## HexCer 18:1;O2/26:1

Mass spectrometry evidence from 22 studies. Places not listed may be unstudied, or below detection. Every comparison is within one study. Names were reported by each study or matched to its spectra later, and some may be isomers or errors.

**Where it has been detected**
* blood plasma (Homo sapiens) [3 studies]
* liver (Mus musculus) [3 studies]
* brain (Mus musculus) [2 studies]
* basal ganglia (Mus musculus) [2 studies]
* cerebellum (Mus musculus) [2 studies]
* hippocampus (Mus musculus) [2 studies]
* hypothalamus (Mus musculus) [2 studies]
* medulla (Mus musculus) [2 studies]
* midbrain (Mus musculus) [2 studies]
* pons (Mus musculus) [2 studies]
* thalamus (Mus musculus) [2 studies]
* Abram cells (Canis lupus familiaris) [1 study]
* Angus cells (Canis lupus familiaris) [1 study]
* Bliley cells (Canis lupus familiaris) [1 study]
* C2 cells (Canis lupus familiaris) [1 study]
* CMT12 cells (Canis lupus familiaris) [1 study]
* CMT27 cells (Canis lupus familiaris) [1 study]
* CTAC cells (Canis lupus familiaris) [1 study]
* D17 cells (Canis lupus familiaris) [1 study]
* DH82 cells (Canis lupus familiaris) [1 study]
* Den-HSA cells (Canis lupus familiaris) [1 study]
* Gracie cells (Canis lupus familiaris) [1 study]
* OS24 cells (Canis lupus familiaris) [1 study]
* PARKS cells (Canis lupus familiaris) [1 study]
* SB cells (Canis lupus familiaris) [1 study]
* STSA-1 cells (Canis lupus familiaris) [1 study]
* Tyler1 cells (Canis lupus familiaris) [1 study]
* Tyler2 cells (Canis lupus familiaris) [1 study]
* liver (Homo sapiens) [1 study]
* urine (Homo sapiens) [1 study]
* dermal fibroblasts (Homo sapiens) [1 study]
* bone (Homo sapiens) [1 study]
* superior frontal white matter (Homo sapiens) [1 study]
* superior parietal white matter (Homo sapiens) [1 study]
* feces (Homo sapiens) [1 study]
* MIA PaCa-2 cells (Homo sapiens) [1 study]
* temporal cortex (Brodmann area 38) (Homo sapiens) [1 study]
* RCC4 cells (Homo sapiens) [1 study]
* dorsolateral prefrontal cortex (Homo sapiens) [1 study]
* RAW264.7 cells (Mus musculus) [1 study]
* cerebral cortex (Mus musculus) [1 study]
* olfactory bulb (Mus musculus) [1 study]
* blood plasma (Mus musculus) [1 study]
* liver tumor (Mus musculus) [1 study]

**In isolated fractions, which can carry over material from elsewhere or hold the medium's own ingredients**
* RAW264.7 cells, dense microsomes (Mus musculus) [1 study]
* RAW264.7 cells, mitochondria (Mus musculus) [1 study]
* RAW264.7 cells, nucleus (Mus musculus) [1 study]
* RAW264.7 cells, plasma membrane (Mus musculus) [1 study]
* skeletal muscle, mitochondria (Mus musculus) [1 study]

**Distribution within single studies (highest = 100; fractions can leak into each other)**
* Mus musculus: medulla 100, pons 87, thalamus 62, midbrain 42, down to olfactory bulb 10

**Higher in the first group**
* blood plasma from adult patients undergoing surgery; cirrhosis vs normal liver histology: 2.1-fold (n=20)

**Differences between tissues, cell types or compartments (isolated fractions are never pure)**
* brain regions of 92-week-old wild-type C57BL/6N mice; cerebellum vs cerebral cortex: 1.7-fold higher (n=16)
* brain regions of 92-week-old wild-type C57BL/6N mice; olfactory bulb vs cerebral cortex: 1.8-fold lower (n=15)